**Protein content of the newborn (postnatal day 1) mouse lens [1-243 of 3165]**

Whole lenses were taken from wild-type C57BL/6J mice one day after birth and analysed by isobaric-tag mass spectrometry. The newborn lens consists of a thin anterior epithelium over a mass of elongated fiber cells. These fiber cells fill with crystallins and eventually lose their nuclei and organelles.

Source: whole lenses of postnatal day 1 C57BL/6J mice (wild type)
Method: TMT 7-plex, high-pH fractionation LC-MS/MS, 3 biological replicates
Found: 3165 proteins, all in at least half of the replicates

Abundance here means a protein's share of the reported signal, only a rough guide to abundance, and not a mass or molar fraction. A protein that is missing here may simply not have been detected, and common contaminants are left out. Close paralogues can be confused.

| Rank | Symbol | Description | Share (%) | Found in |
| --- | --- | --- | --- | --- |
| 1 | Cryaa | Alpha-crystallin A chain | 19 | 3/3 |
| 2 | Crybb1 | Beta-crystallin B1 | 11 | 3/3 |
| 3 | Crybb3 | Beta-crystallin B3 | 9.7 | 3/3 |
| 4 | Cryge/Cryga/Crygf/… | Gamma-crystallin E | 6.2 | 3/3 |
| 5 | Crygb/Crygc | Gamma-crystallin B | 6 | 3/3 |
| 6 | Cryga | Gamma-crystallin A | 4.4 | 3/3 |
| 7 | Cryab | Alpha-crystallin B chain | 2.9 | 3/3 |
| 8 | Crygc | Gamma-crystallin C | 2.6 | 3/3 |
| 9 | Cryba1 | Beta-crystallin A1 | 2.4 | 3/3 |
| 10 | Cryba2 | Beta-crystallin A2 | 1.4 | 3/3 |
| 11 | Cryba4 | Beta-crystallin A4 | 1.3 | 3/3 |
| 12 | Eef1a1 | Elongation factor 1-alpha 1 | 1.2 | 3/3 |
| 13 | Crygs | Gamma-crystallin S | 0.74 | 3/3 |
| 14 | Eno1 | Alpha-enolase | 0.59 | 3/3 |
| 15 | Gapdh | Glyceraldehyde-3-phosphate dehydrogenase | 0.58 | 3/3 |
| 16 | Ppia | Peptidyl-prolyl cis-trans isomerase A | 0.54 | 3/3 |
| 17 | Crygn | Gamma-crystallin N | 0.52 | 3/3 |
| 18 | Hspa8/Hspa1b/Hspa2 | Heat shock cognate 71 kDa protein | 0.52 | 3/3 |
| 19 | Pkm | Pyruvate kinase PKM | 0.5 | 3/3 |
| 20 | Crybb2 | Beta-crystallin B2 | 0.48 | 3/3 |
| 21 | Sptan1 | Spectrin alpha chain, non-erythrocytic 1 | 0.42 | 3/3 |
| 22 | Tuba1a/Tuba4a | Tubulin alpha-1A chain | 0.42 | 3/3 |
| 23 | Eef2 | Elongation factor 2 | 0.41 | 3/3 |
| 24 | Actb/Acta2/Actc1 | Actin, cytoplasmic 1 | 0.4 | 3/3 |
| 25 | Hsp90aa1/Hsp90ab1 | Heat shock protein HSP 90-alpha | 0.4 | 3/3 |
| 26 | Crygd | Gamma-crystallin D | 0.32 | 3/3 |
| 27 | Vim | Vimentin | 0.31 | 3/3 |
| 28 | Actbl2/Actb/Acta2/… | Beta-actin-like protein 2 | 0.3 | 3/3 |
| 29 | Gja8 | Gap junction alpha-8 protein | 0.29 | 3/3 |
| 30 | Capn3 | Calpain-3 | 0.29 | 3/3 |
| 31 | Ywhah/Ywhaq/Ywhag/… | 14-3-3 protein eta | 0.28 | 3/3 |
| 32 | Hsp90ab1 | Heat shock protein HSP 90-beta | 0.28 | 3/3 |
| 33 | Bfsp1 | Filensin | 0.27 | 3/3 |
| 34 | Sptbn1/Sptb | Spectrin beta chain, non-erythrocytic 1 | 0.24 | 3/3 |
| 35 | H1-4/H1-2/H1-3 | Histone H1.4 | 0.23 | 3/3 |
| 36 | Gsn | Gelsolin | 0.23 | 3/3 |
| 37 | Pgk1 | Phosphoglycerate kinase 1 | 0.23 | 3/3 |
| 38 | Bfsp2 | Phakinin | 0.22 | 3/3 |
| 39 | Fabp5 | Fatty acid-binding protein 5 | 0.22 | 3/3 |
| 40 | Aldh1a1 | Aldehyde dehydrogenase 1A1 | 0.22 | 3/3 |
| 41 | Hspa5/Hspa8/Hspa1b/… | Endoplasmic reticulum chaperone BiP | 0.21 | 3/3 |
| 42 | Vcp | Transitional endoplasmic reticulum ATPase | 0.21 | 3/3 |
| 43 | Tkt | Transketolase | 0.2 | 3/3 |
| 44 | Eef1g | Elongation factor 1-gamma | 0.2 | 3/3 |
| 45 | Nap1l1/Nap1l4 | Nucleosome assembly protein 1-like 1 | 0.18 | 3/3 |
| 46 | Aldh1a7/Aldh2/Aldh1a3/… | Aldehyde dehydrogenase, cytosolic 1 | 0.18 | 3/3 |
| 47 | Ipo5 | Importin-5 | 0.17 | 3/3 |
| 48 | Ezr | Ezrin | 0.16 | 3/3 |
| 49 | Cotl1 | Coactosin-like protein | 0.16 | 3/3 |
| 50 | Tubb2a/Tubb4a/Tubb3/… | Tubulin beta-2A chain | 0.15 | 3/3 |
| 51 | Aldoa | Fructose-bisphosphate aldolase A | 0.15 | 3/3 |
| 52 | Prdx1/Prdx4 | Peroxiredoxin-1 | 0.15 | 3/3 |
| 53 | Alb | Albumin | 0.14 | 3/3 |
| 54 | Nme2/Nme1 | Nucleoside diphosphate kinase B | 0.13 | 3/3 |
| 55 | Gstp1 | Glutathione S-transferase P 1 | 0.12 | 3/3 |
| 56 | Eif4a1/Eif4a2/Eif4a3 | Eukaryotic initiation factor 4A-I | 0.12 | 3/3 |
| 57 | Ncl | Nucleolin | 0.12 | 3/3 |
| 58 | Gdi2 | Rab GDP dissociation inhibitor beta | 0.12 | 3/3 |
| 59 | Gss | Glutathione synthetase | 0.12 | 3/3 |
| 60 | Hnrnpa2b1/Hnrnpa1/Hnrnpa0/… | Heterogeneous nuclear ribonucleoproteins A2/B1 | 0.12 | 3/3 |
| 61 | Pdia6 | Protein disulfide-isomerase A6 | 0.11 | 3/3 |
| 62 | Hsp90b1 | Endoplasmin | 0.11 | 3/3 |
| 63 | Rps3 | Small ribosomal subunit protein uS3 | 0.11 | 3/3 |
| 64 | Tpi1 | Triosephosphate isomerase | 0.11 | 3/3 |
| 65 | Uchl1 | Ubiquitin carboxyl-terminal hydrolase isozyme L1 | 0.11 | 3/3 |
| 66 | Ywhae | 14-3-3 protein epsilon | 0.11 | 3/3 |
| 67 | Rdx/Msn/Ezr | Radixin | 0.11 | 3/3 |
| 68 | Plec | Plectin | 0.1 | 3/3 |
| 69 | Nap1l4 | Nucleosome assembly protein 1-like 4 | 0.1 | 3/3 |
| 70 | Calr | Calreticulin | 0.1 | 3/3 |
| 71 | Ppib/Ppic/Ppia/… | Peptidyl-prolyl cis-trans isomerase B | 0.1 | 3/3 |
| 72 | Ywhaz | 14-3-3 protein zeta/delta | 0.1 | 3/3 |
| 73 | Pfn1 | Profilin-1 | 0.1 | 3/3 |
| 74 | Aldoc/Aldoa | Fructose-bisphosphate aldolase C | 0.1 | 3/3 |
| 75 | Uba1 | Ubiquitin-like modifier-activating enzyme 1 | 0.1 | 3/3 |
| 76 | Pgam1/Pgam2 | Phosphoglycerate mutase 1 | 0.1 | 3/3 |
| 77 | Rpl3 | Large ribosomal subunit protein uL3 | 0.098 | 3/3 |
| 78 | Pdia3 | Protein disulfide-isomerase A3 | 0.096 | 3/3 |
| 79 | Tpt1 | Translationally-controlled tumor protein | 0.096 | 3/3 |
| 80 | Eef1b | Elongation factor 1-beta | 0.096 | 3/3 |
| 81 | Rpl4 | Large ribosomal subunit protein uL4 | 0.094 | 3/3 |
| 82 | Prdx2 | Peroxiredoxin-2 | 0.091 | 3/3 |
| 83 | Hspa4 | Heat shock 70 kDa protein 4 | 0.088 | 3/3 |
| 84 | Calm2 | Calmodulin-2 | 0.084 | 3/3 |
| 85 | Rack1 | Small ribosomal subunit protein RACK1 | 0.084 | 3/3 |
| 86 | Hspd1 | 60 kDa heat shock protein, mitochondrial | 0.084 | 3/3 |
| 87 | Dync1h1 | Cytoplasmic dynein 1 heavy chain 1 | 0.082 | 3/3 |
| 88 | Uba52/Rps27a/Ubc | Ubiquitin-ribosomal protein eL40 fusion protein | 0.081 | 2/3 |
| 89 | Gstm1 | Glutathione S-transferase Mu 1 | 0.08 | 3/3 |
| 90 | Ldha | L-lactate dehydrogenase A chain | 0.08 | 3/3 |
| 91 | Canx | Calnexin | 0.078 | 3/3 |
| 92 | Cltc | Clathrin heavy chain 1 | 0.078 | 3/3 |
| 93 | Rps2 | Small ribosomal subunit protein uS5 | 0.077 | 3/3 |
| 94 | Stip1 | Stress-induced-phosphoprotein 1 | 0.076 | 3/3 |
| 95 | Rpl6 | Large ribosomal subunit protein eL6 | 0.076 | 3/3 |
| 96 | Tmsb4x | Thymosin beta-4 | 0.075 | 3/3 |
| 97 | Ank2 | Ankyrin-2 | 0.074 | 3/3 |
| 98 | Slc25a4/Slc25a5 | ADP/ATP translocase 1 | 0.072 | 3/3 |
| 99 | Rps19 | Small ribosomal subunit protein eS19 | 0.071 | 3/3 |
| 100 | Rpl7 | Large ribosomal subunit protein uL30 | 0.071 | 3/3 |
| 101 | Cct8 | T-complex protein 1 subunit theta | 0.07 | 3/3 |
| 102 | Pygm/Pygb | Glycogen phosphorylase, muscle form | 0.069 | 3/3 |
| 103 | Rplp0 | Large ribosomal subunit protein uL10 | 0.069 | 3/3 |
| 104 | Caprin2 | Caprin-2 | 0.066 | 3/3 |
| 105 | Park7 | Parkinson disease protein 7 homolog | 0.063 | 3/3 |
| 106 | Npl | N-acetylneuraminate lyase | 0.063 | 3/3 |
| 107 | Pgam2 | Phosphoglycerate mutase 2 | 0.062 | 3/3 |
| 108 | Rpl12 | Large ribosomal subunit protein uL11 | 0.061 | 3/3 |
| 109 | Hnrnpk | Heterogeneous nuclear ribonucleoprotein K | 0.061 | 3/3 |
| 110 | Pabpc1 | Polyadenylate-binding protein 1 | 0.061 | 3/3 |
| 111 | Cct2 | T-complex protein 1 subunit beta | 0.061 | 3/3 |
| 112 | Eef1d | Elongation factor 1-delta | 0.061 | 3/3 |
| 113 | Dstn/Cfl2/Cfl1 | Destrin | 0.06 | 3/3 |
| 114 | Atp5f1a | ATP synthase F(1) complex subunit alpha, mitochondrial | 0.06 | 3/3 |
| 115 | Rps3a | Small ribosomal subunit protein eS1 | 0.06 | 3/3 |
| 116 | Kpnb1 | Importin subunit beta-1 | 0.058 | 3/3 |
| 117 | Rpl11 | Large ribosomal subunit protein uL5 | 0.058 | 3/3 |
| 118 | Ass1 | Argininosuccinate synthase | 0.058 | 3/3 |
| 119 | Hbb-b1 | Hemoglobin subunit beta-1 | 0.057 | 3/3 |
| 120 | Cct4 | T-complex protein 1 subunit delta | 0.056 | 3/3 |
| 121 | Rpl13 | Large ribosomal subunit protein eL13 | 0.056 | 3/3 |
| 122 | Fasn | Fatty acid synthase | 0.056 | 3/3 |
| 123 | Rpl8 | Large ribosomal subunit protein uL2 | 0.055 | 3/3 |
| 124 | Pdia4 | Protein disulfide-isomerase A4 | 0.054 | 3/3 |
| 125 | Eif5a | Eukaryotic translation initiation factor 5A-1 | 0.054 | 3/3 |
| 126 | Rpsa | Small ribosomal subunit protein uS2 | 0.054 | 3/3 |
| 127 | Cct6a | T-complex protein 1 subunit zeta | 0.053 | 3/3 |
| 128 | Cct5 | T-complex protein 1 subunit epsilon | 0.052 | 3/3 |
| 129 | Tdrd7 | Tudor domain-containing protein 7 | 0.052 | 3/3 |
| 130 | H1-2/H1-3 | Histone H1.2 | 0.052 | 3/3 |
| 131 | Cct3 | T-complex protein 1 subunit gamma | 0.052 | 3/3 |
| 132 | Pebp1 | Phosphatidylethanolamine-binding protein 1 | 0.051 | 3/3 |
| 133 | Gpi | Glucose-6-phosphate isomerase | 0.05 | 3/3 |
| 134 | Serbp1 | SERPINE1 mRNA-binding protein 1 | 0.05 | 3/3 |
| 135 | Cct7 | T-complex protein 1 subunit eta | 0.05 | 3/3 |
| 136 | Idh1/Idh2 | Isocitrate dehydrogenase [NADP] cytoplasmic | 0.05 | 3/3 |
| 137 | Paics | Bifunctional phosphoribosylaminoimidazole carboxylase/phosphoribosylaminoimidazole succinocarboxamide synthetase | 0.049 | 3/3 |
| 138 | Rpl28 | Large ribosomal subunit protein eL28 | 0.049 | 3/3 |
| 139 | P4hb | Protein disulfide-isomerase | 0.049 | 3/3 |
| 140 | Atp5f1b | ATP synthase F(1) complex catalytic subunit beta, mitochondrial | 0.049 | 3/3 |
| 141 | Tcp1 | T-complex protein 1 subunit alpha | 0.049 | 3/3 |
| 142 | Hba | Hemoglobin subunit alpha | 0.049 | 3/3 |
| 143 | Mdh1 | Malate dehydrogenase, cytoplasmic | 0.049 | 3/3 |
| 144 | Myh9 | Myosin-9 | 0.048 | 3/3 |
| 145 | Rpl21 | Large ribosomal subunit protein eL21 | 0.048 | 3/3 |
| 146 | Rpl7a | Large ribosomal subunit protein eL8 | 0.047 | 3/3 |
| 147 | Hbz/Hba | Hemoglobin subunit zeta | 0.047 | 3/3 |
| 148 | Rps13 | Small ribosomal subunit protein uS15 | 0.047 | 3/3 |
| 149 | Ran | GTP-binding nuclear protein Ran | 0.047 | 3/3 |
| 150 | Rpl10a | Large ribosomal subunit protein uL1 | 0.045 | 3/3 |
| 151 | Rps9 | Small ribosomal subunit protein uS4 | 0.044 | 3/3 |
| 152 | St13 | Hsc70-interacting protein | 0.044 | 3/3 |
| 153 | Pa2g4/Cetn3 | Proliferation-associated protein 2G4 | 0.044 | 3/3 |
| 154 | Rpl5 | Large ribosomal subunit protein uL18 | 0.044 | 3/3 |
| 155 | H2bc14/H2bc26 | Histone H2B type 1-M | 0.043 | 3/3 |
| 156 | Rpl13a | Large ribosomal subunit protein uL13 | 0.043 | 3/3 |
| 157 | Eif3a | Eukaryotic translation initiation factor 3 subunit A | 0.043 | 3/3 |
| 158 | Npm1 | Nucleophosmin | 0.042 | 3/3 |
| 159 | Afp | Alpha-fetoprotein | 0.042 | 3/3 |
| 160 | Rps27a | Ubiquitin-ribosomal protein eS31 fusion protein | 0.042 | 3/3 |
| 161 | Ckb | Creatine kinase B-type | 0.042 | 3/3 |
| 162 | Hspe1 | 10 kDa heat shock protein, mitochondrial | 0.042 | 3/3 |
| 163 | Rps10 | Small ribosomal subunit protein eS10 | 0.041 | 3/3 |
| 164 | Pcbp2/Pcbp4/Pcbp1/… | Poly(rC)-binding protein 2 | 0.041 | 3/3 |
| 165 | Ywhag/Ywhab | 14-3-3 protein gamma | 0.041 | 3/3 |
| 166 | H1-5 | Histone H1.5 | 0.041 | 3/3 |
| 167 | Fkbp3 | Peptidyl-prolyl cis-trans isomerase FKBP3 | 0.041 | 3/3 |
| 168 | Anxa6 | Annexin A6 | 0.041 | 3/3 |
| 169 | Rps4x | Small ribosomal subunit protein eS4 | 0.04 | 3/3 |
| 170 | Dbnl | Drebrin-like protein | 0.04 | 3/3 |
| 171 | Rplp2 | Large ribosomal subunit protein P2 | 0.039 | 3/3 |
| 172 | Tf | Serotransferrin | 0.039 | 3/3 |
| 173 | Dpysl2 | Dihydropyrimidinase-related protein 2 | 0.039 | 3/3 |
| 174 | Slc3a2 | Amino acid transporter heavy chain SLC3A2 | 0.038 | 3/3 |
| 175 | Rpl35a | Large ribosomal subunit protein eL33 | 0.038 | 3/3 |
| 176 | Tubal3/Tuba1a/Tuba4a | Tubulin alpha chain-like 3 | 0.038 | 3/3 |
| 177 | Carhsp1 | Calcium-regulated heat stable protein 1 | 0.038 | 3/3 |
| 178 | Rcn1 | Reticulocalbin-1 | 0.038 | 3/3 |
| 179 | Anxa1 | Annexin A1 | 0.038 | 3/3 |
| 180 | Hspb1 | Heat shock protein beta-1 | 0.037 | 3/3 |
| 181 | Rpl23a | Large ribosomal subunit protein uL23 | 0.037 | 3/3 |
| 182 | Rps21 | Small ribosomal subunit protein eS21 | 0.036 | 3/3 |
| 183 | Rps6 | Small ribosomal subunit protein eS6 | 0.036 | 3/3 |
| 184 | Mdh2 | Malate dehydrogenase, mitochondrial | 0.036 | 3/3 |
| 185 | Rps18 | Small ribosomal subunit protein uS13 | 0.036 | 3/3 |
| 186 | Glo1 | Lactoylglutathione lyase | 0.035 | 3/3 |
| 187 | Rpl26 | Large ribosomal subunit protein uL24 | 0.035 | 3/3 |
| 188 | Ywhaq | 14-3-3 protein theta | 0.035 | 3/3 |
| 189 | Wdr1 | WD repeat-containing protein 1 | 0.035 | 3/3 |
| 190 | Adh5 | Alcohol dehydrogenase class-3 | 0.035 | 3/3 |
| 191 | Hnrnpu | Heterogeneous nuclear ribonucleoprotein U | 0.034 | 3/3 |
| 192 | Epb41l2 | Band 4.1-like protein 2 | 0.034 | 3/3 |
| 193 | Basp1 | Brain acid soluble protein 1 | 0.034 | 3/3 |
| 194 | Cand1 | Cullin-associated NEDD8-dissociated protein 1 | 0.034 | 3/3 |
| 195 | Mif | Macrophage migration inhibitory factor | 0.034 | 3/3 |
| 196 | Mip | Lens fiber major intrinsic protein | 0.033 | 3/3 |
| 197 | Fn3krp | Ketosamine-3-kinase | 0.033 | 3/3 |
| 198 | Eif3c | Eukaryotic translation initiation factor 3 subunit C | 0.032 | 3/3 |
| 199 | Phgdh | D-3-phosphoglycerate dehydrogenase | 0.031 | 3/3 |
| 200 | Gdi1/Gdi2 | Rab GDP dissociation inhibitor alpha | 0.031 | 3/3 |
| 201 | Rpl18a | Large ribosomal subunit protein eL20 | 0.031 | 3/3 |
| 202 | Naca | Nascent polypeptide-associated complex subunit alpha, muscle-specific form | 0.031 | 3/3 |
| 203 | Sod1 | Superoxide dismutase [Cu-Zn] | 0.031 | 3/3 |
| 204 | Gstm5/Gstm1/Gstm2/… | Glutathione S-transferase Mu 5 | 0.031 | 3/3 |
| 205 | Rpl15 | Large ribosomal subunit protein eL15 | 0.03 | 3/3 |
| 206 | Ppp2r1a | Serine/threonine-protein phosphatase 2A 65 kDa regulatory subunit A alpha isoform | 0.03 | 3/3 |
| 207 | Gfap/Krt79/Krt76/… | Glial fibrillary acidic protein | 0.03 | 3/3 |
| 208 | Idh2 | Isocitrate dehydrogenase [NADP], mitochondrial | 0.03 | 3/3 |
| 209 | Rps24 | Small ribosomal subunit protein eS24 | 0.03 | 3/3 |
| 210 | Eif2s1 | Eukaryotic translation initiation factor 2 subunit 1 | 0.03 | 3/3 |
| 211 | Rps12 | Small ribosomal subunit protein eS12 | 0.03 | 3/3 |
| 212 | Pygl/Pygm/Pygb | Glycogen phosphorylase, liver form | 0.029 | 3/3 |
| 213 | Tubb5 | Tubulin beta-5 chain | 0.029 | 3/3 |
| 214 | Cfl1 | Cofilin-1 | 0.029 | 3/3 |
| 215 | Aldh7a1 | Alpha-aminoadipic semialdehyde dehydrogenase | 0.029 | 3/3 |
| 216 | Rpl27 | Large ribosomal subunit protein eL27 | 0.029 | 3/3 |
| 217 | Rpl29 | Large ribosomal subunit protein eL29 | 0.029 | 3/3 |
| 218 | Grifin | Grifin | 0.029 | 3/3 |
| 219 | Nme1 | Nucleoside diphosphate kinase A | 0.029 | 3/3 |
| 220 | Tpm2/Tpm3/Tpm1 | Tropomyosin beta chain | 0.029 | 3/3 |
| 221 | Rpl34 | Large ribosomal subunit protein eL34 | 0.028 | 3/3 |
| 222 | Sptb | Spectrin beta chain, erythrocytic | 0.028 | 3/3 |
| 223 | Fkbp4 | Peptidyl-prolyl cis-trans isomerase FKBP4 | 0.028 | 3/3 |
| 224 | Taldo1 | Transaldolase | 0.028 | 3/3 |
| 225 | Hspa9 | Stress-70 protein, mitochondrial | 0.028 | 3/3 |
| 226 | Cdv3 | Protein CDV3 | 0.028 | 3/3 |
| 227 | Pgm1 | Phosphoglucomutase-1 | 0.028 | 3/3 |
| 228 | Rps8 | Small ribosomal subunit protein eS8 | 0.028 | 3/3 |
| 229 | Hmgb1 | High mobility group protein B1 | 0.028 | 3/3 |
| 230 | Rps25 | Small ribosomal subunit protein eS25 | 0.027 | 3/3 |
| 231 | Arhgdia | Rho GDP-dissociation inhibitor 1 | 0.027 | 3/3 |
| 232 | Eprs1 | Bifunctional glutamate/proline--tRNA ligase | 0.027 | 3/3 |
| 233 | Psmd1 | 26S proteasome non-ATPase regulatory subunit 1 | 0.027 | 3/3 |
| 234 | Bzw1 | eIF5-mimic protein 2 | 0.027 | 3/3 |
| 235 | Rps20 | Small ribosomal subunit protein uS10 | 0.027 | 3/3 |
| 236 | Eno3 | Beta-enolase | 0.027 | 3/3 |
| 237 | Cap1/Cap2 | Adenylyl cyclase-associated protein 1 | 0.027 | 3/3 |
| 238 | Ctnna1 | Catenin alpha-1 | 0.027 | 3/3 |
| 239 | Rps16 | Small ribosomal subunit protein uS9 | 0.026 | 3/3 |
| 240 | Anp32b/Anp32a | Acidic leucine-rich nuclear phosphoprotein 32 family member B | 0.026 | 3/3 |
| 241 | Serpinh1 | Serpin H1 | 0.026 | 3/3 |
| 242 | Tubb4a/Tubb3/Tubb5/… | Tubulin beta-4A chain | 0.026 | 3/3 |
| 243 | Eif2s3x/Eif2s3y | Eukaryotic translation initiation factor 2 subunit 3, X-linked | 0.026 | 3/3 |

Crystallins of all three families dominate. Lens fiber-specific proteins appear among the abundant rows: the beaded filament proteins filensin and phakinin, and the gap junction protein connexin 50 (Gja8).